Title: Drosophila melanogaster TrxT, Thioredoxin-T

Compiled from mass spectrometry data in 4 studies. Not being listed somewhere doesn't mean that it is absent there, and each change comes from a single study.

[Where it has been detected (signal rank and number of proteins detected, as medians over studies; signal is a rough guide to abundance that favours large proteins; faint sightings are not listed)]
- testis — rank 400 of 5700 (1 study)
- male accessory gland — rank 470 of 1500 (1 study)
- prepupa — rank 4600 of 6900 (1 study)

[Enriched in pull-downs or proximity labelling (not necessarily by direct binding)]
- streptavidin pull-downs from testes lysates of Drosophila expressing GFP nanobody-TurboID; Cmb:GFP with GFP nanobody-TurboID vs flies without Cmb:GFP: 3.3x (n=3)